At2g36300, Protein YIP in Arabidopsis thaliana

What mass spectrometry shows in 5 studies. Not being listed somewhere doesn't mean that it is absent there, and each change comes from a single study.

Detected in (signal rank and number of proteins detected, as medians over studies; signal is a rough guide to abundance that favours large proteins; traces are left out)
- root; no. 3000 of 7600 (3 studies, 990 to 3500)
- seed; no. 4000 of 7800 (1 study)

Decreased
- imbibed (48 h) vs after-ripened seeds, monosomal fraction, in seeds of Arabidopsis thaliana accession Cvi-0: quantified only in Cvi AR mono (n=3)